**Dehydrogenase/reductase 13 (DHRS13), Canis lupus**

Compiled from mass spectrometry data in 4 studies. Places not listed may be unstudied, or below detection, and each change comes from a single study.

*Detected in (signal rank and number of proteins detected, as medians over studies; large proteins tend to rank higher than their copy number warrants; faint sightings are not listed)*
- mammary tumor — #1400 of 2000 (1 study)

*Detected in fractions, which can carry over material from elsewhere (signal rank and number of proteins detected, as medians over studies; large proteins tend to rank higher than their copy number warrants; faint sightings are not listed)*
- dog uterine stromal cells, extracellular vesicles — #270 of 2200 (1 study)

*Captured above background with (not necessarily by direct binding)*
- anti-GFP pull-downs from MDCK-C7 cells expressing tagged human claudins or GFP | claudin 10b pull-down vs GFP alone | 2.9× (n=4)
- anti-GFP pull-downs from MDCK-C7 cells expressing tagged human claudins or GFP | claudin 12 pull-down vs GFP alone | 2.6× (n=4)
- anti-GFP pull-downs from MDCK-C7 cells expressing tagged human claudins or GFP | claudin 18.1 pull-down vs GFP alone | 2.4× (n=4)

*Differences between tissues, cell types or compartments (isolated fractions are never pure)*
- pooled cerebrospinal fluid from dogs | SEC fraction 3 (EV-enriched) vs intact CSF | 14× higher (n=3)